MTA2 – Metastasis associated 1 family member 2, Chlorocebus sabaeus

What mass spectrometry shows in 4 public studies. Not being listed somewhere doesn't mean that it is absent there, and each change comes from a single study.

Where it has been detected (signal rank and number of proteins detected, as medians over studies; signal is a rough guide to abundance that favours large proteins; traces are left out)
- COS-7 cells — rank 440 of 7900 (1 study)
- Vero E6 cells (Chlorocebus sabaeus with Severe acute respiratory syndrome coronavirus 2) — rank 1100 of 4400 (3 studies, 590 to 2200)
- Vero E6 cells — rank 1400 of 5100 (2 studies, 730 to 2100)